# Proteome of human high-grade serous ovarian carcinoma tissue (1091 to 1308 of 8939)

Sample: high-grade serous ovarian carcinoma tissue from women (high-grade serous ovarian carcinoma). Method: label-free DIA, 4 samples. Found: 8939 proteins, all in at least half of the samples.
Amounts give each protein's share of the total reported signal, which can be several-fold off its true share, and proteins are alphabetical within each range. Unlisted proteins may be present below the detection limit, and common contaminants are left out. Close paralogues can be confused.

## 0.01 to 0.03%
gene	protein
ACADM	Medium-chain specific acyl-CoA dehydrogenase, mitochondrial
ACAT2	Acetyl-CoA acetyltransferase, cytosolic
ACOT13	Acyl-coenzyme A thioesterase 13
ACTG2	Actin, gamma-enteric smooth muscle
ACTR1A	Alpha-centractin
ADAR	Double-stranded RNA-specific adenosine deaminase
AEBP1	Adipocyte enhancer-binding protein 1
AHCYL1	S-adenosylhomocysteine hydrolase-like protein 1
AKR7A2	Aflatoxin B1 aldehyde reductase member 2
ALDH18A1	Delta-1-pyrroline-5-carboxylate synthase
AP1B1	AP-1 complex subunit beta-1
API5	Apoptosis inhibitor 5
APOC1	Apolipoprotein C-I
APOD	Apolipoprotein D
APOE	Apolipoprotein E
ARF5	ADP-ribosylation factor 5
ARL3	ADP-ribosylation factor-like protein 3
ARL8B	ADP-ribosylation factor-like protein 8B
ASAH1	Acid ceramidase
ATL3	Atlastin-3
ATP2B4	Plasma membrane calcium-transporting ATPase 4
ATP5IF1	ATPase inhibitor, mitochondrial
ATP6V1A	V-type proton ATPase catalytic subunit A
BLVRA	Biliverdin reductase A
BPNT1	3'(2'),5'-bisphosphate nucleotidase 1
BUB3	Mitotic checkpoint protein BUB3
C4A	Complement C4-A
CALB2	Calretinin
CCAR2	Cell cycle and apoptosis regulator protein 2
CCT6B	T-complex protein 1 subunit zeta-2
CD99	CD99 antigen
CGGBP1	CGG triplet repeat-binding protein 1
CHCHD3	MICOS complex subunit MIC19
CIRBP	Cold-inducible RNA-binding protein
CNN2	Calponin-2
CNN3	Calponin-3
CNP	2',3'-cyclic-nucleotide 3'-phosphodiesterase
COPZ1	Coatomer subunit zeta-1
CORO1A	Coronin-1A
CPNE1	Copine-1
CPNE3	Copine-3
CSNK2B	Casein kinase II subunit beta
CTSZ	Cathepsin Z
CYB5A	Cytochrome b5
CZIB	CXXC motif containing zinc binding protein
DCTPP1	dCTP pyrophosphatase 1
DDX19B	ATP-dependent RNA helicase DDX19B
DDX21	Nucleolar RNA helicase 2
DDX5	Probable ATP-dependent RNA helicase DDX5
DENR	Density-regulated protein
DHCR24	Delta(24)-sterol reductase
DNAJA1	DnaJ homolog subfamily A member 1
DNM2	Dynamin-2
DPM1	Dolichol-phosphate mannosyltransferase subunit 1
DTYMK	Thymidylate kinase
DYNLRB1	Dynein light chain roadblock-type 1
EEF1E1	Eukaryotic translation elongation factor 1 epsilon-1
EHD4	EH domain-containing protein 4
EIF2B1	Translation initiation factor eIF2B subunit alpha
EIF3B	Eukaryotic translation initiation factor 3 subunit B
EIF3C	Eukaryotic translation initiation factor 3 subunit C
EIF3E	Eukaryotic translation initiation factor 3 subunit E
EIF3G	Eukaryotic translation initiation factor 3 subunit G
EIF5	Eukaryotic translation initiation factor 5
ENO2	Gamma-enolase
ERLIN2	Erlin-2
ESYT1	Extended synaptotagmin-1
FAH	Fumarylacetoacetase
FAM186B	Protein FAM186B
FARSB	Phenylalanine--tRNA ligase beta subunit
FDXR	NADPH:adrenodoxin oxidoreductase, mitochondrial
FEN1	Flap endonuclease 1
FKBP9	Peptidyl-prolyl cis-trans isomerase FKBP9
FOCAD	Focadhesin
FTH1	Ferritin heavy chain
FUBP3	Far upstream element-binding protein 3
GALM	Galactose mutarotase
GCDH	Glutaryl-CoA dehydrogenase, mitochondrial
GCN1	Stalled ribosome sensor GCN1
GFUS	GDP-L-fucose synthase
GHITM	Growth hormone-inducible transmembrane protein
GLRX3	Glutaredoxin-3
GMPS	GMP synthase [glutamine-hydrolyzing]
GNAI3	Guanine nucleotide-binding protein G(i) subunit alpha-3
GNS	N-acetylglucosamine-6-sulfatase
GOLGA3	Golgin subfamily A member 3
GPX4	Phospholipid hydroperoxide glutathione peroxidase GPX4
GSPT1	Eukaryotic peptide chain release factor GTP-binding subunit ERF3A
GYG1	Glycogenin-1
H2AZ1/H2AZ2	Histone H2A.Z
HCFC1	Host cell factor 1
HEBP1	Heme-binding protein 1
HIBCH	3-hydroxyisobutyryl-CoA hydrolase, mitochondrial
HRAS	GTPase HRas
HRG	Histidine-rich glycoprotein
HSD17B4	Peroxisomal multifunctional enzyme type 2
HSF1	Heat shock factor protein 1
HSPG2	Basement membrane-specific heparan sulfate proteoglycan core protein
IARS2	Isoleucine--tRNA ligase, mitochondrial
IDI1	Isopentenyl-diphosphate Delta-isomerase 1
IFI16	Gamma-interferon-inducible protein 16
IFIT1	Antiviral innate immune response effector IFIT1
IGHV6-1	Immunoglobulin heavy variable 6-1
IGKV2-30	Immunoglobulin kappa variable 2-30
IKBIP	Inhibitor of nuclear factor kappa-B kinase-interacting protein
IPO7	Importin-7
ISOC2	Isochorismatase domain-containing protein 2
KIAA1217	Sickle tail protein homolog
KIF5B	Kinesin-1 heavy chain
KPNA4	Importin subunit alpha-3
LAMTOR5	Ragulator complex protein LAMTOR5
LMCD1	LIM and cysteine-rich domains protein 1
LSM2	U6 snRNA-associated Sm-like protein LSm2
LSM3	U6 snRNA-associated Sm-like protein LSm3
LSM4	U6 snRNA-associated Sm-like protein LSm4
LSM8	U6 snRNA-associated Sm-like protein LSm8
LXN	Latexin
MARS1	Methionine--tRNA ligase, cytoplasmic
MCM5	DNA replication licensing factor MCM5
MFSD10	Major facilitator superfamily domain-containing protein 10
MOGS	Mannosyl-oligosaccharide glucosidase
MTCH1	Mitochondrial carrier homolog 1
MTCH2	Mitochondrial carrier homolog 2
MYOF	Myoferlin
NDUFA11	NADH dehydrogenase [ubiquinone] 1 alpha subcomplex subunit 11
NDUFA6	NADH dehydrogenase [ubiquinone] 1 alpha subcomplex subunit 6
NDUFS2	NADH dehydrogenase [ubiquinone] iron-sulfur protein 2, mitochondrial
NDUFS3	NADH dehydrogenase [ubiquinone] iron-sulfur protein 3, mitochondrial
NDUFS8	NADH dehydrogenase [ubiquinone] iron-sulfur protein 8, mitochondrial
NEFH	Neurofilament heavy polypeptide
NFIA	Nuclear factor 1 A-type
NHERF1	Na(+)/H(+) exchange regulatory cofactor NHE-RF1
NUCB1	Nucleobindin-1
NUDC	Nuclear migration protein nudC
OCIAD1	OCIA domain-containing protein 1
PABPC4	Polyadenylate-binding protein 4
PAK2	Serine/threonine-protein kinase PAK 2
PCYT1A	Choline-phosphate cytidylyltransferase A
PDHA1	Pyruvate dehydrogenase E1 component subunit alpha, somatic form, mitochondrial
PDHB	Pyruvate dehydrogenase E1 component subunit beta, mitochondrial
PFKL	ATP-dependent 6-phosphofructokinase, liver type
PFKM	ATP-dependent 6-phosphofructokinase, muscle type
PLS1	Plastin-1
PLS3	Plastin-3
PODXL	Podocalyxin
POLD1	DNA polymerase delta catalytic subunit
PPIF	Peptidyl-prolyl cis-trans isomerase F, mitochondrial
PPME1	Protein phosphatase methylesterase 1
PQBP1	Polyglutamine-binding protein 1
PRDM10	PR domain zinc finger protein 10
PRELP	Prolargin
PREP	Prolyl endopeptidase
PRKAR1A	cAMP-dependent protein kinase type I-alpha regulatory subunit
PRPF8	Pre-mRNA-processing-splicing factor 8
PRRC1	Protein PRRC1
PRXL2A	Peroxiredoxin-like 2A
PSMB3	Proteasome subunit beta type-3
PSMD11	26S proteasome non-ATPase regulatory subunit 11
PSMD13	26S proteasome non-ATPase regulatory subunit 13
PSMD3	26S proteasome non-ATPase regulatory subunit 3
PSMD4	26S proteasome non-ATPase regulatory subunit 4
PSMD9	26S proteasome non-ATPase regulatory subunit 9
QDPR	Dihydropteridine reductase
RAB21	Ras-related protein Rab-21
RAB5B	Ras-related protein Rab-5B
RBM4	RNA-binding protein 4
RBM8A	RNA-binding protein 8A
RBP4	Retinol-binding protein 4
RCC2	Protein RCC2
RER1	Protein RER1
RNASET2	Ribonuclease T2
RPA2	Replication protein A 32 kDa subunit
RPE	Ribulose-phosphate 3-epimerase
SAFB	Scaffold attachment factor B1
SAMM50	Sorting and assembly machinery component 50 homolog
SAP18	Histone deacetylase complex subunit SAP18
SAR1B	Small COPII coat GTPase SAR1B
SDHD	Succinate dehydrogenase [ubiquinone] cytochrome b small subunit, mitochondrial
SEC23A	Protein transport protein Sec23A
SERPINB6	Serpin B6
SERPINF1	Pigment epithelium-derived factor
SFXN1	Sideroflexin-1
SLC35A4	SLC35A4 upstream open reading frame protein
SLC44A2	Choline transporter-like protein 2
SMS	Spermine synthase
SNRPA1	U2 small nuclear ribonucleoprotein A'
SORD	Sorbitol dehydrogenase
SPR	Sepiapterin reductase
SRSF9	Serine/arginine-rich splicing factor 9
SUMO1	Small ubiquitin-related modifier 1
SYNE2	Nesprin-2
TCOF1	Treacle protein
TES	Testin
THUMPD1	THUMP domain-containing protein 1
TIMM9	Mitochondrial import inner membrane translocase subunit Tim9
TMED2	Transmembrane emp24 domain-containing protein 2
TMED4	Transmembrane emp24 domain-containing protein 4
TMEM14C	Transmembrane protein 14C
TOMM22	Mitochondrial import receptor subunit TOM22 homolog
TOR1AIP1	Torsin-1A-interacting protein 1
TSTD1	Thiosulfate:glutathione sulfurtransferase
TTR	Transthyretin
TUBB6	Tubulin beta-6 chain
TUT4	Terminal uridylyltransferase 4
TXNL1	Thioredoxin-like protein 1
U2AF1	Splicing factor U2AF 35 kDa subunit
UBA2	SUMO-activating enzyme subunit 2
UBA7	Ubiquitin-like modifier-activating enzyme 7
UBAC1	Ubiquitin-associated domain-containing protein 1
UBE2L6	Ubiquitin/ISG15-conjugating enzyme E2 L6
UBE2M	NEDD8-conjugating enzyme Ubc12
UBQLN1	Ubiquilin-1
UFD1	Ubiquitin recognition factor in ER-associated degradation protein 1
VARS1	Valine--tRNA ligase
VMAC	Vimentin-type intermediate filament-associated coiled-coil protein
VPS4B	Vacuolar protein sorting-associated protein 4B
VTA1	Vacuolar protein sorting-associated protein VTA1 homolog
WDR77	Methylosome protein WDR77